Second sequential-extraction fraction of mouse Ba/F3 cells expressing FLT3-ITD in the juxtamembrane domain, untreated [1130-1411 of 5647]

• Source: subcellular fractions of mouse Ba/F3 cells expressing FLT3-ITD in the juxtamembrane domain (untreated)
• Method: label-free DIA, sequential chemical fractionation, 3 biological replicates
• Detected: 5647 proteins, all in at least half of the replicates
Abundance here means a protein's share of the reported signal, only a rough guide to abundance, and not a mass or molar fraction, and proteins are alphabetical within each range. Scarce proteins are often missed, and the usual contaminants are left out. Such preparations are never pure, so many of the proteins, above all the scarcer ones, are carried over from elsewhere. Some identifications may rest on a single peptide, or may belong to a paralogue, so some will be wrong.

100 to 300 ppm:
• Aars
• Abracl [Q4KML4]
• Acat1 [Q8QZT1] — annotated in: mitochondrion
• Acbd3 [Q8BMP6] — annotated in: Golgi and mitochondrion
• Acot7 [Q91V12] — annotated in: cytoplasm and cytosol
• Acsl4 [Q9QUJ7] — annotated in: mitochondrion and peroxisome
• Adgb [G3UZ78] — annotated in: cell projection and cilium
• Adh5 [P28474] — annotated in: cytoplasm
• Adnp [Q9Z103] — annotated in: nucleus and chromosome
• Aebp2 [Q9Z248] — annotated in: nucleus
• Ahsa1 [Q8BK64] — annotated in: cytoplasm and cytosol
• Anapc1 [P53995]
• Anapc4 [Q91W96] — annotated in: nucleus
• Anxa5 [P48036]
• Ap1b1 [O35643] — annotated in: cytoplasmic vesicle and clathrin-coated vesicle membrane
• Ap2m1 [P84091] — annotated in: cell membrane and membrane
• Arfgap3 [Q9D8S3] — annotated in: cytoplasm and Golgi
• Arfip1 [G5E8V9] — annotated in: Golgi
• Arid3a [Q62431] — annotated in: nucleus and cytoplasm
• Asna1
• Atm [Q62388] — annotated in: nucleus and cytoplasmic vesicle
• Atp6v1e1 [P50518] — annotated in: apical cell membrane and cytoplasmic vesicle
• Atp6v1f [Q9D1K2] — annotated in: cytoplasmic vesicle and secretory vesicle
• Atr [Q9JKK8] — annotated in: nucleus and chromosome
• Atrx [Q61687] — annotated in: nucleus and chromosome
• Btk [P35991] — annotated in: cytoplasm and cell membrane
• Bud23 [Q9CY21] — annotated in: nucleus and nucleoplasm
• Bysl [O54825] — annotated in: cytoplasm and nucleus
• Cacna1e [Q61290] — annotated in: membrane
• Calu [O35887] — annotated in: endoplasmic reticulum and Golgi
• Capn1 [O35350] — annotated in: cytoplasm and cell membrane
• Ccar2 [Q8VDP4] — annotated in: nucleus and cytoplasm
• Ccdc134 [Q8C7V8] — annotated in: endoplasmic reticulum and secreted
• Ccdc93 [Q7TQK5] — annotated in: early endosome
• Ccnb1 [P24860] — annotated in: cytoplasm and nucleus
• Cd2ap [Q9JLQ0] — annotated in: cytoplasm and cytoskeleton
• Cd63 [P41731] — annotated in: cell membrane and lysosome
• Cdc16 [Q8R349]
• Cdc23 [Q8BGZ4]
• Cdc27 [A2A6Q5] — annotated in: nucleus and cytoplasm
• Cdca5 [Q9CPY3] — annotated in: nucleus and chromosome
• Champ1 [Q8K327] — annotated in: nucleus and chromosome
• Clk3 [O35492] — annotated in: nucleus and cytoplasm
• Cnot2 [Q8C5L3] — annotated in: cytoplasm and nucleus
• Cnot3 [Q8K0V4] — annotated in: nucleus and cytoplasm
• Commd10 [Q8JZY2] — annotated in: cytoplasm and nucleus
• Commd2 [Q8BXC6] — annotated in: cytoplasm
• Commd9 [Q8K2Q0] — annotated in: nucleus and cytoplasmic vesicle
• Cops3 [O88543] — annotated in: cytoplasm and nucleus
• Cops6 [O88545] — annotated in: cytoplasm and nucleus
• Coro1b [Q9WUM3] — annotated in: cytoplasm and cytoskeleton
• Cotl1 [Q9CQI6] — annotated in: cytoplasm and cytoskeleton
• Cpsf3 [Q9QXK7] — annotated in: nucleus
• Csnk2a2 [O54833] — annotated in: nucleus and cytoplasm
• Cstf2t [Q8C7E9] — annotated in: nucleus
• Ctr9 [Q62018] — annotated in: nucleus
• Cul3 [Q9JLV5] — annotated in: nucleus and Golgi
• Dctn4 [Q8CBY8] — annotated in: cytoplasm and cytoskeleton
• Dcun1d5 [Q9CXV9] — annotated in: nucleus and cytoplasm
• Dld [O08749] — annotated in: mitochondrion and nucleus
• Dmap1 [Q9JI44] — annotated in: nucleus and cytoplasm
• Dnajb1 [Q9QYJ3] — annotated in: cytoplasm and nucleus
• Dnajc17 [Q91WT4] — annotated in: cytoplasm and nucleus
• Dnajc3 [Q91YW3] — annotated in: endoplasmic reticulum
• Dnm3 [Q8BZ98] — annotated in: cytoplasm and cytoskeleton
• Dnttip1 [Q99LB0] — annotated in: nucleus
• Dut [Q9CQ43] — annotated in: nucleus
• Ecpas [Q6PDI5] — annotated in: endoplasmic reticulum and endosome
• Ehmt1 [Q5DW34] — annotated in: nucleus and chromosome
• Eif1 [P48024] — annotated in: cytoplasm
• Elf2 [Q9JHC9] — annotated in: nucleus
• Ell [O08856] — annotated in: nucleus and cajal body
• Erp44 [Q9D1Q6] — annotated in: endoplasmic reticulum
• Etfa [Q99LC5] — annotated in: mitochondrion
• Etv6 [P97360] — annotated in: nucleus
• Exosc8 [Q9D753] — annotated in: cytoplasm and nucleus
• Ezh2 [Q61188] — annotated in: nucleus and chromosome
• Faf1 [P54731] — annotated in: nucleus
• Fam136a [Q9CR98]
• Fam3c [Q91VU0] — annotated in: secreted and cytoplasmic vesicle
• Fam50a [Q9WV03] — annotated in: nucleus
• Fam76b [Q80XP8] — annotated in: nucleus
• Fasn [P19096] — annotated in: cytoplasm and melanosome
• Fh [P97807] — annotated in: mitochondrion and cytoplasm
• Fnbp4 [Q6ZQ03]
• Fxr1 [Q61584] — annotated in: cytoplasm and cytoplasmic ribonucleoprotein granule
• Fyttd1 [Q91Z49] — annotated in: nucleus and nucleoplasm
• Gabpa [Q00422] — annotated in: nucleus
• Gars
• Gcc2 [Q8CHG3] — annotated in: cytoplasm and Golgi
• Glrx5 [Q80Y14] — annotated in: mitochondrion
• Gmip [Q6PGG2]
• Gnb2 [P62880] — annotated in: cytoplasm and perinuclear region
• Gnl3 [Q8CI11] — annotated in: nucleus and nucleolus
• Grwd1 [Q810D6] — annotated in: nucleus and nucleolus
• Gtf2e1 [Q9D0D5] — annotated in: nucleus
• Gtpbp4 [Q99ME9] — annotated in: nucleus and nucleolus
• Haus7 [Q8BKT8] — annotated in: cytoplasm and cytoskeleton
• Hcls1 [P49710] — annotated in: mitochondrion
• Heatr1
• Hexa [P29416] — annotated in: lysosome
• Hibadh [Q99L13] — annotated in: mitochondrion
• Hirip3 [Q8BLH7] — annotated in: nucleus
• Hmmr [Q00547] — annotated in: cell surface and cytoplasm
• Hsd17b4 [P51660] — annotated in: peroxisome
• Ifitm2 [Q99J93] — annotated in: cell membrane and lysosome
• Inpp5d [Q9ES52] — annotated in: cytoplasm and cell membrane
• Ints12 [Q9D168] — annotated in: nucleus
• Ints2 [Q80UK8] — annotated in: nucleus and cytoplasm
• Ints4 [Q8CIM8] — annotated in: nucleus and cytoplasm
• Ipo5 [Q8BKC5] — annotated in: cytoplasm and nucleus
• Ipo7 [Q9EPL8] — annotated in: cytoplasm and nucleus
• Junb [P09450] — annotated in: nucleus
• Kcnab2 [P62482] — annotated in: cytoplasm and membrane
• Kdm3a [Q6PCM1] — annotated in: cytoplasm and nucleus
• Kif20b [Q80WE4] — annotated in: nucleus and cytoplasm
• Kif23 [E9Q5G3] — annotated in: nucleus and cytoplasm
• Kifc1 [Q9QWT9] — annotated in: nucleus and cytoplasm
• Klhdc4 [Q921I2]
• Lamp2 [P17047] — annotated in: lysosome and endosome membrane
• Larp1 [Q6ZQ58] — annotated in: cytoplasm and cytoplasmic granule
• Lman1 [Q9D0F3] — annotated in: endoplasmic reticulum and Golgi
• Lman2 [Q9DBH5] — annotated in: Golgi
• Lrrc59 [Q922Q8] — annotated in: microsome membrane and endoplasmic reticulum
• LRWD1 [Q8BUI3] — annotated in: nucleus and chromosome
• Mad1l1 [Q9WTX8] — annotated in: nucleus and chromosome
• Mad2l1 [Q9Z1B5] — annotated in: nucleus and chromosome
• Map1s [Q8C052] — annotated in: nucleus and cytoplasm
• Mars
• Mcm4 [P49717] — annotated in: nucleus and chromosome
• Mcrip1 [Q3UGS4] — annotated in: nucleus and cytoplasm
• Me2 [Q99KE1] — annotated in: mitochondrion
• Med10 [Q9CXU0] — annotated in: nucleus
• Med23 [Q80YQ2] — annotated in: nucleus
• Med4 [Q9CQA5] — annotated in: nucleus
• Mesd [Q9ERE7] — annotated in: endoplasmic reticulum
• Metap1 [Q8BP48] — annotated in: cytoplasm
• Mettl3 [Q8C3P7] — annotated in: nucleus and cytoplasm
• Mgmt [P26187] — annotated in: nucleus
• Mnd1 [Q8K396] — annotated in: nucleus
• Msi2 [Q920Q6] — annotated in: cytoplasm
• Mtpn [P62774] — annotated in: cytoplasm and nucleus
• Naa20 [P61600] — annotated in: cytoplasm and nucleus
• Nap1l4 [Q78ZA7] — annotated in: nucleus and cytoplasm
• Nbn [Q9R207] — annotated in: nucleus and chromosome
• Ncapg2 [Q6DFV1] — annotated in: nucleus
• Ncaph2 [Q8BSP2] — annotated in: nucleus
• Nck1 [Q99M51] — annotated in: cytoplasm and endoplasmic reticulum
• Ncor1 [Q60974] — annotated in: nucleus
• Nedd4 [P46935] — annotated in: cytoplasm and nucleus
• Nelfcd [Q922L6] — annotated in: nucleus
• Nfil3 [O08750] — annotated in: nucleus
• Nfya [P23708] — annotated in: nucleus
• Nmd3 [Q99L48] — annotated in: cytoplasm and nucleus
• Nosip [Q9D6T0] — annotated in: cytoplasm and nucleus
• Nsmce2 [Q91VT1] — annotated in: nucleus and chromosome
• Nt5c3a [Q9D020] — annotated in: cytoplasm
• Ntmt1 [Q8R2U4] — annotated in: nucleus
• Nudt5 [Q9JKX6] — annotated in: nucleus
• Nusap1 [Q9ERH4] — annotated in: cytoplasm and nucleus
• Orc2 [Q60862] — annotated in: nucleus
• Orc5 [Q9WUV0] — annotated in: nucleus and chromosome
• Orc6 [Q9WUJ8] — annotated in: nucleus
• Osbp [Q3B7Z2] — annotated in: cytoplasm and cytosol
• Oxct1 [Q9D0K2] — annotated in: mitochondrion
• Oxsr1 [Q6P9R2] — annotated in: cytoplasm
• Pabpn1 [Q8CCS6] — annotated in: cytoplasm and nucleus
• Pcdhb3
• Pcf11 [G3X9Z4] — annotated in: nucleus
• Pclaf [Q9CQX4] — annotated in: nucleus and cytoplasm
• Pde3b [Q61409] — annotated in: membrane
• Pelp1 [Q9DBD5] — annotated in: nucleus and nucleolus
• Pgm1 [Q9D0F9] — annotated in: cytoplasm
• Phf8 [Q80TJ7] — annotated in: nucleus and nucleolus
• Plcb2 [A3KGF7]
• Pml [Q60953] — annotated in: nucleus and nucleoplasm
• Poglut1 [Q8BYB9] — annotated in: endoplasmic reticulum
• Pold3 [Q9EQ28] — annotated in: cytoplasm and nucleus
• Polr2c [P97760] — annotated in: nucleus
• Polr2h [Q923G2] — annotated in: nucleus and nucleolus
• Polr2l [P62876] — annotated in: nucleus and nucleolus
• Pou2f1 [P25425] — annotated in: nucleus
• Ppp1cb [P62141] — annotated in: cytoplasm and nucleus
• Ppp1r12a [Q9DBR7] — annotated in: cytoplasm and cytoskeleton
• Ppp3ca [P63328] — annotated in: cytoplasm and cell membrane
• Ppwd1 [Q8CEC6] — annotated in: nucleus
• Prcc
• Prdx2 [Q61171] — annotated in: cytoplasm
• Prrc1 [Q3UPH1] — annotated in: Golgi and cytoplasm
• Prrc2a [Q7TSC1] — annotated in: cytoplasm and nucleus
• Psap [Q61207] — annotated in: secreted and lysosome
• Psmb6 [Q60692] — annotated in: cytoplasm and nucleus
• Psmd11 [Q8BG32]
• Psmd7 [P26516]
• Ptpn11 [P35235] — annotated in: cytoplasm
• Purb [O35295] — annotated in: nucleus
• Pycr2 [Q922Q4] — annotated in: cytoplasm and mitochondrion
• Rab1b [Q9D1G1] — annotated in: cytoplasm and membrane
• Rab35 [Q6PHN9] — annotated in: cell membrane and membrane
• Rab6a [P35279] — annotated in: Golgi and cytoplasmic vesicle
• Racgap1 [Q9WVM1] — annotated in: nucleus and cytoplasm
• Rap1b [Q99JI6] — annotated in: cell membrane and cytoplasm
• Rars
• Rbm33 [Q9CXK9] — annotated in: nucleus and cytoplasm
• Recql [Q9Z129] — annotated in: nucleus
• Rhox5 [P52651] — annotated in: nucleus
• Rngtt [O55236] — annotated in: nucleus
• Rprd1a [Q8VDS4] — annotated in: nucleus
• Rrp1 [P56183] — annotated in: nucleus and nucleolus
• Rsbn1l
• Rsrc1 [Q9DBU6] — annotated in: nucleus and cytoplasm
• Runx3 [Q64131] — annotated in: nucleus and cytoplasm
• S100a11 [P50543] — annotated in: cytoplasm and nucleus
• Sap30bp [Q02614] — annotated in: nucleus
• Scaf11
• Scaf8 [Q6DID3] — annotated in: nucleus
• Setd1a [E9PYH6] — annotated in: nucleus and chromosome
• Sgpl1 [Q8R0X7] — annotated in: endoplasmic reticulum
• Sh3bgrl [Q9JJU8] — annotated in: cytoplasm and cytosol
• Sh3bp1 [P55194] — annotated in: cell projection and cell junction
• Shoc2 [O88520] — annotated in: cytoplasm and nucleus
• Sipa1 [P46062] — annotated in: nucleus and cytoplasm
• Slc2a1 [P17809] — annotated in: cell membrane and photoreceptor inner segment
• Smad4 [P97471] — annotated in: cytoplasm and nucleus
• Smap1 [Q91VZ6] — annotated in: cell membrane
• Smarca2 [Q6DIC0] — annotated in: nucleus
• Smarcd1 [Q61466] — annotated in: nucleus
• Smc5 [Q8CG46] — annotated in: nucleus and chromosome
• Snap23 [O09044] — annotated in: cell membrane and synapse
• Snx1 [Q9WV80] — annotated in: endosome membrane and Golgi
• Snx27 [Q3UHD6] — annotated in: early endosome membrane and cytoplasm
• Snx6 [Q6P8X1] — annotated in: early endosome membrane and cytoplasmic vesicle
• Sod2 [P09671] — annotated in: mitochondrion
• Spast [Q9QYY8] — annotated in: membrane and endoplasmic reticulum
• Spin1 [Q61142] — annotated in: nucleus and cytoplasm
• Spindoc [Q05AH6] — annotated in: nucleus and chromosome
• Stx12 [Q9ER00] — annotated in: endosome membrane and Golgi
• Stxbp1 [O08599] — annotated in: cytoplasm and cytosol
• Suclg1 [Q9WUM5] — annotated in: mitochondrion
• Suz12 [Q80U70] — annotated in: nucleus and chromosome
• Svil [Q8K4L3] — annotated in: cell membrane and cytoplasm
• Tbl1x [Q9QXE7] — annotated in: nucleus
• Tec [P24604] — annotated in: cytoplasm and cell membrane
• Tgm2 [P21981] — annotated in: cytoplasm and cytosol
• Thoc2 [B1AZI6] — annotated in: nucleus and cytoplasm
• Thoc3 [Q8VE80] — annotated in: nucleus
• Thoc6 [Q5U4D9] — annotated in: nucleus
• Thoc7 [Q7TMY4] — annotated in: cytoplasm and nucleus
• Tmed9 [Q99KF1] — annotated in: endoplasmic reticulum and Golgi
• Tnfaip8 [Q921Z5] — annotated in: cytoplasm
• Tnpo1 [Q8BFY9] — annotated in: cytoplasm and nucleus
• Tox4 [Q8BU11] — annotated in: nucleus and chromosome
• Trappc3 [O55013] — annotated in: Golgi and endoplasmic reticulum
• Trim33 [Q99PP7] — annotated in: nucleus
• Trim9 [Q8C7M3] — annotated in: cytoplasm and cell projection
• Trmt2a [Q8BNV1] — annotated in: cytoplasm and cytosol
• Trrap [Q80YV3] — annotated in: nucleus
• Tsr1 [Q5SWD9] — annotated in: nucleus and nucleolus
• Tubb6 [Q922F4] — annotated in: cytoplasm and cytoskeleton
• Txndc12 [Q9CQU0] — annotated in: endoplasmic reticulum
• Ube2d2 [P62838]
• Ube2k [P61087] — annotated in: cytoplasm
• Ube2s [Q921J4]
• Uchl5 [Q9WUP7] — annotated in: cytoplasm and nucleus
• Ufc1 [Q9CR09]
• Uimc1 [Q5U5Q9] — annotated in: nucleus
• Vamp8 [O70404] — annotated in: lysosome and late endosome membrane
• Vps36 [Q91XD6] — annotated in: cytoplasm and endosome
• Vps52 [Q8C754] — annotated in: Golgi and endosome membrane
• Washc1 [Q8VDD8] — annotated in: early endosome membrane and recycling endosome membrane
• Washc5 [Q8C2E7] — annotated in: cytoplasm and cytosol
• Wbp4 [Q61048] — annotated in: nucleus
• Wdr48 [Q8BH57] — annotated in: nucleus and cytoplasm
• Xpo4 [Q9ESJ0] — annotated in: cytoplasm and nucleus
• Xrcc1 [Q60596] — annotated in: nucleus and chromosome
• Ylpm1 [Q9R0I7] — annotated in: nucleus
• Ythdf1 [P59326] — annotated in: cytoplasm and p-body
• Zc3h18 [Q0P678] — annotated in: nucleus
• Zc3hav1 [Q3UPF5] — annotated in: cytoplasm and nucleus
• Zcchc8 [Q9CYA6] — annotated in: nucleus and nucleoplasm
• Zhx2 [Q8C0C0] — annotated in: nucleus
• Znf830 [Q8R1N0] — annotated in: nucleus and chromosome